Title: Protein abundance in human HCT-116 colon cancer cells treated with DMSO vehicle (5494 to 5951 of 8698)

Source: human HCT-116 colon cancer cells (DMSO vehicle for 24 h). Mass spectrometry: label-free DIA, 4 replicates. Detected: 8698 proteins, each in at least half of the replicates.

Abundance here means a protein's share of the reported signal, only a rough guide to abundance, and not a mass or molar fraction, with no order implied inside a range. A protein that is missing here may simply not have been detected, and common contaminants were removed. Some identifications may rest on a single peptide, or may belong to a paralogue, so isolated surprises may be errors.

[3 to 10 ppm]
- ABCC3/ABCC1 ATP-binding cassette sub-family C member 3
- ABHD12 Lysophosphatidylserine lipase ABHD12
- ACOT8 Acyl-coenzyme A thioesterase 8
- ADGRE2 Adhesion G protein-coupled receptor E2
- AFAP1 Actin filament-associated protein 1
- AFF4 AF4/FMR2 family member 4
- AGAP2 Arf-GAP with GTPase, ANK repeat and PH domain-containing protein 2
- AGFG2 Arf-GAP domain and FG repeat-containing protein 2
- AGPAT3 1-acyl-sn-glycerol-3-phosphate acyltransferase gamma
- AKAP10 A-kinase anchor protein 10, mitochondrial
- AKAP11 A-kinase anchor protein 11
- AKAP13 A-kinase anchor protein 13
- AKAP9 A-kinase anchor protein 9
- AKT2 RAC-beta serine/threonine-protein kinase
- AKTIP AKT-interacting protein
- ALKBH1 Nucleic acid dioxygenase ALKBH1
- ANAPC10 Anaphase-promoting complex subunit 10
- ANKRD52 Serine/threonine-protein phosphatase 6 regulatory ankyrin repeat subunit C
- ANO6 Anoctamin-6
- AP4E1 AP-4 complex subunit epsilon-1
- APLP2 Amyloid beta precursor like protein 2
- ARFGAP3 ADP-ribosylation factor GTPase-activating protein 3
- ARHGEF5 Rho guanine nucleotide exchange factor 5
- ARID1B AT-rich interactive domain-containing protein 1B
- ARMC9 LisH domain-containing protein ARMC9
- ARPIN Arpin
- ASAP1 Arf-GAP with SH3 domain, ANK repeat and PH domain-containing protein 1
- ATG101 Autophagy-related protein 101
- ATP1A3 Sodium/potassium-transporting ATPase subunit alpha-3
- AURKA/AURKB Aurora kinase A
- AXL Tyrosine-protein kinase receptor UFO
- B3GNT2 N-acetyllactosaminide beta-1,3-N-acetylglucosaminyltransferase 2
- B4GALT5 Beta-1,4-galactosyltransferase 5
- B4GALT7 Beta-1,4-galactosyltransferase 7
- BAG4 BAG family molecular chaperone regulator 4
- BLTP3A Bridge-like lipid transfer protein family member 3A
- BMI1 Polycomb complex protein BMI-1
- BRIP1 Fanconi anemia group J protein
- BRMS1 Breast cancer metastasis-suppressor 1
- BRPF1 Peregrin
- BRPF3 Bromodomain and PHD finger-containing protein 3
- BRSK2 Serine/threonine-protein kinase BRSK2
- BSCL2 Seipin
- C2CD2 C2 domain-containing protein 2
- C6orf47 Uncharacterized protein C6orf47
- C6orf89 Bombesin receptor-activated protein C6orf89
- CAAP1 Caspase activity and apoptosis inhibitor 1
- CALCOCO1 Calcium-binding and coiled-coil domain-containing protein 1
- CAMSAP3 Calmodulin-regulated spectrin-associated protein 3
- CCDC71 Coiled-coil domain-containing protein 71
- CCDC71L Coiled-coil domain-containing protein 71L
- CCNB2 G2/mitotic-specific cyclin-B2
- CCNC Cyclin-C
- CCNY Cyclin-Y
- CD276 CD276 antigen
- CDAN1 Codanin-1
- CDCA5 Sororin
- CDK11A Cyclin-dependent kinase 11A
- CDK8 Cyclin-dependent kinase 8
- CDPF1 Cysteine-rich DPF motif domain-containing protein 1
- CDT1 DNA replication factor Cdt1
- CEBPB CCAAT/enhancer-binding protein beta
- CENPK Centromere protein K
- CENPO Centromere protein O
- CENPS Centromere protein S
- CEP290 Centrosomal protein of 290 kDa
- CFAP36 Cilia- and flagella-associated protein 36
- CHD2 Chromodomain-helicase-DNA-binding protein 2
- CHDH Choline dehydrogenase, mitochondrial
- CHKA Choline kinase alpha
- CHMP2A Charged multivesicular body protein 2a
- CIAO3 Cytosolic iron-sulfur assembly component 3
- CINP Cyclin-dependent kinase 2-interacting protein
- CIT Citron Rho-interacting kinase
- CLCN3 H(+)/Cl(-) exchange transporter 3
- CLIP2 CAP-Gly domain-containing linker protein 2
- CNNM2 Metal transporter CNNM2
- CNOT6 CCR4-NOT transcription complex subunit 6
- CNOT6L/CNOT6 CCR4-NOT transcription complex subunit 6-like
- CNTNAP1 Contactin-associated protein 1
- COL12A1 Collagen alpha-1(XII) chain
- COL6A2 Collagen alpha-2(VI) chain
- COMMD1 COMM domain-containing protein 1
- CRADD Death domain-containing protein CRADD
- CTC1 CST complex subunit CTC1
- CTIF CBP80/20-dependent translation initiation factor
- CYHR1 Cysteine and histidine-rich protein 1
- CYP20A1 Cytochrome P450 20A1
- DAB2IP Disabled homolog 2-interacting protein
- DDR1 Epithelial discoidin domain-containing receptor 1
- DHX35 Probable ATP-dependent RNA helicase DHX35
- DIAPH2 Protein diaphanous homolog 2
- DICER1 Endoribonuclease Dicer
- DIP2A/DIP2B Disco-interacting protein 2 homolog A
- DIPK2A Divergent protein kinase domain 2A
- DMAP1 DNA methyltransferase 1-associated protein 1
- DMPK Myotonin-protein kinase
- DMTN Dematin
- DNA2 DNA replication ATP-dependent helicase/nuclease DNA2
- DNAJC10 DnaJ homolog subfamily C member 10
- DNAJC14 DnaJ homolog subfamily C member 14
- DOCK9 Dedicator of cytokinesis protein 9
- DROSHA Ribonuclease 3
- DSC2/DSC3 Desmocollin-2
- DTNBP1 Dysbindin
- DTWD1 tRNA-uridine aminocarboxypropyltransferase 1
- DUSP11 RNA/RNP complex-1-interacting phosphatase
- DYM Dymeclin
- EEF1AKMT1 EEF1A lysine methyltransferase 1
- EEF2K Eukaryotic elongation factor 2 kinase
- EHBP1 EH domain-binding protein 1
- ELOVL7 Very long chain fatty acid elongase 7
- EMSY BRCA2-interacting transcriptional repressor EMSY
- ENGASE Cytosolic endo-beta-N-acetylglucosaminidase
- EPDR1 Mammalian ependymin-related protein 1
- EPS8L1 Epidermal growth factor receptor kinase substrate 8-like protein 1
- ERGIC2 Endoplasmic reticulum-Golgi intermediate compartment protein 2
- ETFDH Electron transfer flavoprotein-ubiquinone oxidoreductase, mitochondrial
- FAM76A Protein FAM76A
- FAM76B Protein FAM76B
- FAM83B Protein FAM83B
- FANCL E3 ubiquitin-protein ligase FANCL
- FBRS Probable fibrosin-1
- FBXL12 F-box/LRR-repeat protein 12
- FBXL19 F-box/LRR-repeat protein 19
- FBXO9 F-box only protein 9
- FMNL2 Formin-like protein 2
- FNBP4 Formin-binding protein 4
- FNDC3B Fibronectin type III domain-containing protein 3B
- FNTB Protein farnesyltransferase subunit beta
- FOXJ2 Forkhead box protein J2
- GABPB1 GA-binding protein subunit beta-1
- GAL Galanin peptides
- GALNT5 Polypeptide N-acetylgalactosaminyltransferase 5
- GAS6 Growth arrest-specific protein 6
- GATAD1 GATA zinc finger domain-containing protein 1
- GCAT 2-amino-3-ketobutyrate coenzyme A ligase, mitochondrial
- GDF15 Growth/differentiation factor 15
- GDPD1 Lysophospholipase D GDPD1
- GKAP1 G kinase-anchoring protein 1
- GNB1L Guanine nucleotide-binding protein subunit beta-like protein 1
- GNPTG N-acetylglucosamine-1-phosphotransferase subunit gamma
- GPATCH8 G patch domain-containing protein 8
- GPC1 Glypican-1
- GPRC5C G-protein coupled receptor family C group 5 member C
- GPS2 G protein pathway suppressor 2
- GTF2A1 Transcription initiation factor IIA subunit 1
- GTPBP2 GTP-binding protein 2
- GTPBP3 5-taurinomethyluridine-[tRNA] synthase subunit GTPB3, mitochondrial
- GTPBP6 Putative GTP-binding protein 6
- HAUS2 HAUS augmin-like complex subunit 2
- HDHD2 Haloacid dehalogenase-like hydrolase domain-containing protein 2
- HECTD3 E3 ubiquitin-protein ligase HECTD3
- HEMK2 Methyltransferase HEMK2
- HINT3 Adenosine 5'-monophosphoramidase HINT3
- HMBOX1 Homeobox-containing protein 1
- HMG20A High mobility group protein 20A
- HPS5 BLOC-2 complex member HPS5
- HSPA2 Heat shock-related 70 kDa protein 2
- HYCC1 Hyccin
- IDUA Alpha-L-iduronidase
- IGSF3 Immunoglobulin superfamily member 3
- IMPA2 Inositol monophosphatase 2
- ING5 Inhibitor of growth protein 5
- INPP5K Inositol polyphosphate 5-phosphatase K
- INTS15 Integrator complex subunit 15
- INTS8 Integrator complex subunit 8
- IPP Actin-binding protein IPP
- IQSEC2/IQSEC1 IQ motif and SEC7 domain-containing protein 2
- ITPKA Inositol-trisphosphate 3-kinase A
- JAG2 Protein jagged-2
- KALRN/TRIO Kalirin
- KBTBD11 Kelch repeat and BTB domain-containing protein 11
- KCTD3 BTB/POZ domain-containing protein KCTD3
- KDELR1 ER lumen protein-retaining receptor 1
- KDF1 Keratinocyte differentiation factor 1
- KHK Ketohexokinase
- KIAA0319L Dyslexia-associated protein KIAA0319-like protein
- KIAA1217 Sickle tail protein homolog
- KIDINS220 Kinase D-interacting substrate of 220 kDa
- KIF3B Kinesin-like protein KIF3B
- KLHL42 Kelch-like protein 42
- KLHL7 Kelch-like protein 7
- LACTB Serine beta-lactamase-like protein LACTB, mitochondrial
- LAMA4 Laminin subunit alpha-4
- LAMB3 Laminin subunit beta-3
- LAMP2 Lysosome-associated membrane glycoprotein 2
- LARGE2 Xylosyl- and glucuronyltransferase LARGE2
- LENG8 Leukocyte receptor cluster member 8
- LGMN Legumain
- LIMK1 LIM domain kinase 1
- LIPA Lysosomal acid lipase/cholesteryl ester hydrolase
- LPGAT1 Acyl-CoA:lysophosphatidylglycerol acyltransferase 1
- LRRC42 Leucine-rich repeat-containing protein 42
- LTBP3 Latent-transforming growth factor beta-binding protein 3
- LZTS2 Leucine zipper putative tumor suppressor 2
- MAN2B2 Epididymis-specific alpha-mannosidase
- MAP3K4 Mitogen-activated protein kinase kinase kinase 4
- MAP4K5 Mitogen-activated protein kinase kinase kinase kinase 5
- MAPRE2 Microtubule-associated protein RP/EB family member 2
- MBLAC2 Acyl-coenzyme A thioesterase MBLAC2
- MBTD1/L3MBTL2 MBT domain-containing protein 1
- MBTPS1 Membrane-bound transcription factor site-1 protease
- MCC Colorectal mutant cancer protein
- MCM10 Protein MCM10 homolog
- MDM4 Protein Mdm4
- MEAF6 Chromatin modification-related protein MEAF6
- MEAK7 MTOR-associated protein MEAK7
- MECP2 Methyl-CpG-binding protein 2
- MED28 Mediator of RNA polymerase II transcription subunit 28
- MED8 Mediator of RNA polymerase II transcription subunit 8
- METTL26 Methyltransferase-like 26
- MGRN1 E3 ubiquitin-protein ligase MGRN1
- MICA MHC class I polypeptide-related sequence A
- MICAL2 [F-actin]-monooxygenase MICAL2
- MICALL2/MICALL1 MICAL-like protein 2
- MIOS GATOR2 complex protein MIOS
- MMADHC Cobalamin trafficking protein CblD
- MOB2 MOB kinase activator 2
- MOCOS Molybdenum cofactor sulfurase
- MRE11 Double-strand break repair protein MRE11
- MRTFA/MRTFB Myocardin-related transcription factor A
- MST1R Macrophage-stimulating protein receptor
- MTFMT Methionyl-tRNA formyltransferase, mitochondrial
- MTFR1 Mitochondrial fission regulator 1
- MTG1 Mitochondrial ribosome-associated GTPase 1
- MTG2 Mitochondrial ribosome-associated GTPase 2
- MTHFSD Methenyltetrahydrofolate synthase domain-containing protein
- MTRF1L Peptide chain release factor 1-like, mitochondrial
- MTX3 Metaxin-3
- MYO19 Unconventional myosin-XIX
- MYO5A Unconventional myosin-Va
- MYO5B Unconventional myosin-Vb
- MYO5C/MYO5B/MYO5A Unconventional myosin-Vc
- MYSM1 Deubiquitinase MYSM1
- N4BP1 NEDD4-binding protein 1
- NAV1 Neuron navigator 1
- NBEAL1 Neurobeachin-like protein 1
- NBEAL2 Neurobeachin-like protein 2
- NDE1 Nuclear distribution protein nudE homolog 1
- NDUFC1 NADH dehydrogenase [ubiquinone] 1 subunit C1, mitochondrial
- NDUFC2 NADH dehydrogenase [ubiquinone] 1 subunit C2
- NECTIN3 Nectin-3
- NEDD4 E3 ubiquitin-protein ligase NEDD4
- NEK3 Serine/threonine-protein kinase Nek3
- NFAT5 Nuclear factor of activated T-cells 5
- NFIA Nuclear factor 1 A-type
- NFRKB Nuclear factor related to kappa-B-binding protein
- NFX1 Transcriptional repressor NF-X1
- NME6 Nucleoside diphosphate kinase 6
- NOCT Nocturnin
- NOPCHAP1 NOP protein chaperone 1
- NR2C2 Nuclear receptor subfamily 2 group C member 2
- NSD1 Histone-lysine N-methyltransferase, H3 lysine-36 specific
- NSRP1 Nuclear speckle splicing regulatory protein 1
- NUBPL Iron-sulfur cluster transfer protein NUBPL
- OBI1 ORC ubiquitin ligase 1
- ODC1 Ornithine decarboxylase
- OSBPL2 Oxysterol-binding protein-related protein 2
- OXLD1 Oxidoreductase-like domain-containing protein 1
- PAIP2 Polyadenylate-binding protein-interacting protein 2
- PAK6 Serine/threonine-protein kinase PAK 6
- PAM Peptidyl-glycine alpha-amidating monooxygenase
- PATZ1 POZ-, AT hook-, and zinc finger-containing protein 1
- PBX2 Pre-B-cell leukemia transcription factor 2
- PEX16 Peroxisomal membrane protein PEX16
- PEX3 Peroxisomal biogenesis factor 3
- PHACTR4 Phosphatase and actin regulator 4
- PHKB Phosphorylase b kinase regulatory subunit beta
- PI4K2B Phosphatidylinositol 4-kinase type 2-beta
- PIAS1 E3 SUMO-protein ligase PIAS1
- PIP4P1 Type 1 phosphatidylinositol 4,5-bisphosphate 4-phosphatase
- PKIB cAMP-dependent protein kinase inhibitor beta
- PLEKHA5 Pleckstrin homology domain-containing family A member 5
- PLIN2 Perilipin-2
- PLPP2 Phospholipid phosphatase 2
- PMM1 Phosphomannomutase 1
- POGLUT1 Protein O-glucosyltransferase 1
- POLR2K DNA-directed RNA polymerases I, II, and III subunit RPABC4
- POM121B/POM121C/POM121 Putative nuclear envelope pore membrane protein POM 121B
- PPIL2 RING-type E3 ubiquitin-protein ligase PPIL2
- PPM1D Protein phosphatase 1D
- PPP1R11 E3 ubiquitin-protein ligase PPP1R11
- PPP3CC Serine/threonine-protein phosphatase 2B catalytic subunit gamma isoform
- PPTC7 Protein phosphatase PTC7 homolog
- PRAG1 Inactive tyrosine-protein kinase PRAG1
- PRKAB1 5'-AMP-activated protein kinase subunit beta-1
- PRMT7 Protein arginine N-methyltransferase 7
- PTAR1 Protein prenyltransferase alpha subunit repeat-containing protein 1
- PWWP3A PWWP domain-containing DNA repair factor 3A
- R3HDM2 R3H domain-containing protein 2
- R3HDM4 R3H domain-containing protein 4
- RAB22A Ras-related protein Rab-22A
- RAB3IL1 Guanine nucleotide exchange factor for Rab-3A
- RABAC1 Prenylated Rab acceptor protein 1
- RABGAP1L Rab GTPase-activating protein 1-like
- RAD51 DNA repair protein RAD51 homolog 1
- RAD51AP1 RAD51-associated protein 1
- RALGAPB Ral GTPase-activating protein subunit beta
- RANGRF Ran guanine nucleotide release factor
- RAP1GAP2 Rap1 GTPase-activating protein 2
- RAP2C Ras-related protein Rap-2c
- RAPGEF6 Rap guanine nucleotide exchange factor 6
- RAPH1 Ras-associated and pleckstrin homology domains-containing protein 1
- RASAL2 Ras GTPase-activating protein nGAP
- RBMS2 RNA-binding motif, single-stranded-interacting protein 2
- RBPMS2 RNA-binding protein with multiple splicing 2
- RC3H1 Roquin-1
- REL Proto-oncogene c-Rel
- RNF138 E3 ubiquitin-protein ligase RNF138
- RNF169 E3 ubiquitin-protein ligase RNF169
- RNF181 E3 ubiquitin-protein ligase RNF181
- RNF41 E3 ubiquitin-protein ligase NRDP1
- ROR2 Tyrosine-protein kinase transmembrane receptor ROR2
- RP2 Protein XRP2
- RPS10P5 Putative ribosomal protein eS10-like
- RPUSD4 Pseudouridylate synthase RPUSD4, mitochondrial
- RSBN1L Lysine-specific demethylase RSBN1L
- RTTN Rotatin
- RUFY3 Protein RUFY3
- S100A2 Protein S100-A2
- SCO2 Protein SCO2 homolog, mitochondrial
- SDC1 Syndecan-1
- SEC11C Signal peptidase complex catalytic subunit SEC11C
- SERGEF Secretion-regulating guanine nucleotide exchange factor
- SETD6 N-lysine methyltransferase SETD6
- SEZ6L2 Seizure 6-like protein 2
- SFMBT1 Scm-like with four MBT domains protein 1
- SGMS1 Phosphatidylcholine:ceramide cholinephosphotransferase 1
- SIK3 Serine/threonine-protein kinase SIK3
- SKI Ski oncogene
- SKIC3 Superkiller complex protein 3
- SKP2 S-phase kinase-associated protein 2
- SLC12A4 Solute carrier family 12 member 4
- SLC17A5 Sialin
- SLC19A2 Thiamine transporter 1
- SLC25A16 Solute carrier family 25 member 16
- SLC25A19 Mitochondrial thiamine pyrophosphate carrier
- SLC25A40 Mitochondrial glutathione transporter SLC25A40
- SLC27A1 Long-chain fatty acid transport protein 1
- SLC35C1 GDP-fucose transporter 1
- SLC35F6 Solute carrier family 35 member F6
- SLC9A6 Sodium/hydrogen exchanger 6
- SMAD2 Mothers against decapentaplegic homolog 2
- SMAD5 Mothers against decapentaplegic homolog 5
- SMAP2 Stromal membrane-associated protein 2
- SMARCAL1 SWI/SNF-related matrix-associated actin-dependent regulator of chromatin subfamily A-like protein 1
- SMCR8 Guanine nucleotide exchange protein SMCR8
- SMG6 Telomerase-binding protein EST1A
- SMIM26 Small integral membrane protein 26
- SNAP47 Synaptosomal-associated protein 47
- SNX11 Sorting nexin-11
- SOS1 Son of sevenless homolog 1
- SP2 Transcription factor Sp2
- SPIRE1 Protein spire homolog 1
- SPRTN DNA-dependent metalloprotease SPRTN
- SPRYD3 SPRY domain-containing protein 3
- SPTBN4 Spectrin beta chain, non-erythrocytic 4
- SRCAP Helicase SRCAP
- SRR Serine racemase
- SS18 Protein SSXT
- SSBP3 Single-stranded DNA-binding protein 3
- SSH1 Protein phosphatase Slingshot homolog 1
- STAT6 Signal transducer and activator of transcription 6
- STEAP1B/STEAP1 STEAP family member 1B
- STK11 Serine/threonine-protein kinase STK11
- STK38L Serine/threonine-protein kinase 38-like
- STYX Serine/threonine/tyrosine-interacting protein
- SVIL Supervillin
- TACC2 Transforming acidic coiled-coil-containing protein 2
- TADA1 Transcriptional adapter 1
- TAF1 Transcription initiation factor TFIID subunit 1
- TAF3 Transcription initiation factor TFIID subunit 3
- TAF5 Transcription initiation factor TFIID subunit 5
- TAF5L TAF5-like RNA polymerase II p300/CBP-associated factor-associated factor 65 kDa subunit 5L
- TANGO6 Transport and Golgi organization protein 6 homolog
- TAOK3 Serine/threonine-protein kinase TAO3
- TATDN3 Deoxyribonuclease TATDN3
- TBC1D2 TBC1 domain family member 2A
- TBC1D7 TBC1 domain family member 7
- TCTN3 Tectonic-3
- TDP1 Tyrosyl-DNA phosphodiesterase 1
- TEAD3 Transcriptional enhancer factor TEF-5
- THAP11 THAP domain-containing protein 11
- THOC7 THO complex subunit 7
- TIPIN TIMELESS-interacting protein
- TLE5 TLE family member 5
- TM7SF2 Delta(14)-sterol reductase TM7SF2
- TMEM181 Transmembrane protein 181
- TMEM184C Transmembrane protein 184C
- TMEM65 Transmembrane protein 65
- TMUB2 Transmembrane and ubiquitin-like domain-containing protein 2
- TNIP1 TNFAIP3-interacting protein 1
- TNS3 Tensin-3
- TP53BP2 Apoptosis-stimulating of p53 protein 2
- TPRG1L Tumor protein p63-regulated gene 1-like protein
- TRABD TraB domain-containing protein
- TRADD Tumor necrosis factor receptor type 1-associated DEATH domain protein
- TRAPPC8 Trafficking protein particle complex subunit 8
- TRIM14 Tripartite motif-containing protein 14
- TRIM5 Tripartite motif-containing protein 5
- TRIM7 E3 ubiquitin-protein ligase TRIM7
- TRNAU1AP tRNA selenocysteine 1-associated protein 1
- TRPM4 Transient receptor potential cation channel subfamily M member 4
- TTC38 Tetratricopeptide repeat protein 38
- TTC39C Tetratricopeptide repeat protein 39C
- TTPAL Alpha-tocopherol transfer protein-like
- TUBGCP5 Gamma-tubulin complex component 5
- TWNK Twinkle mtDNA helicase
- TWSG1 Twisted gastrulation protein homolog 1
- TXNDC9 Thioredoxin domain-containing protein 9
- TYK2 Non-receptor tyrosine-protein kinase TYK2
- TYW5 tRNA wybutosine-synthesizing protein 5
- UAP1L1 UDP-N-acetylhexosamine pyrophosphorylase-like protein 1
- UBASH3A Ubiquitin-associated and SH3 domain-containing protein A
- UBR3 E3 ubiquitin-protein ligase UBR3
- UBTD2/UBTD1 Ubiquitin domain-containing protein 2
- ULBP2 UL16-binding protein 2
- USF2 Upstream stimulatory factor 2
- USP12/USP46 Ubiquitin carboxyl-terminal hydrolase 12
- USP37 Ubiquitin carboxyl-terminal hydrolase 37
- USP40 Ubiquitin carboxyl-terminal hydrolase 40
- VASN Vasorin
- VMA12 Vacuolar ATPase assembly protein VMA12
- VMA22 Vacuolar ATPase assembly protein VMA22
- VRK3 Serine/threonine-protein kinase VRK3
- VTI1A Vesicle transport through interaction with t-SNAREs homolog 1A
- WASHC2A WASH complex subunit 2A
- WASHC3 WASH complex subunit 3
- WDR41 WD repeat-containing protein 41
- WIPI1 WD repeat domain phosphoinositide-interacting protein 1
- WLS Protein wntless homolog
- WRN Bifunctional 3'-5' exonuclease/ATP-dependent helicase WRN
- XPA DNA repair protein complementing XP-A cells
- XYLB Xylulose kinase
- YEATS4 YEATS domain-containing protein 4
- YIPF1 Protein YIPF1
- ZBTB43 Zinc finger and BTB domain-containing protein 43
- ZBTB7B Zinc finger and BTB domain-containing protein 7B
- ZBTB8OS Protein archease
- ZC3H7B Zinc finger CCCH domain-containing protein 7B
- ZC3H8 Zinc finger CCCH domain-containing protein 8
- ZCCHC3 Zinc finger CCHC domain-containing protein 3
- ZDHHC6 Palmitoyltransferase ZDHHC6
- ZFAND3 AN1-type zinc finger protein 3
- ZFP36L2/ZFP36L1 mRNA decay activator protein ZFP36L2
- ZFYVE1 Zinc finger FYVE domain-containing protein 1
- ZFYVE9 Zinc finger FYVE domain-containing protein 9
- ZKSCAN1 Zinc finger protein with KRAB and SCAN domains 1
- ZNF148 Zinc finger protein 148
- ZNF24 Zinc finger protein 24
- ZNF292 Zinc finger protein 292
- ZNF592 Zinc finger protein 592
- ZNF609 Zinc finger protein 609
- ZNF629 Zinc finger protein 629
- ZNRF2 E3 ubiquitin-protein ligase ZNRF2
- ZWILCH Protein zwilch homolog
- ZWINT Outer kinetochore KNL1 complex subunit ZWINT